# A0A3B6AZG5, PdxS/SNZ N-terminal domain-containing protein, Triticum aestivum

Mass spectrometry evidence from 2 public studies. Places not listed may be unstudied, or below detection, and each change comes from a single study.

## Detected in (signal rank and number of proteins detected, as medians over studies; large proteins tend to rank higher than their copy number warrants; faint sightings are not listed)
  leaf; #120 of 4100 (1 study)
  root; #3400 of 6100 (1 study)

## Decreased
  drought (20% PEG-6000, 8 days) vs control — leaves of hydroponically grown wheat seedlings (cultivar Leningradskaya 6) — 1.3x (n=3)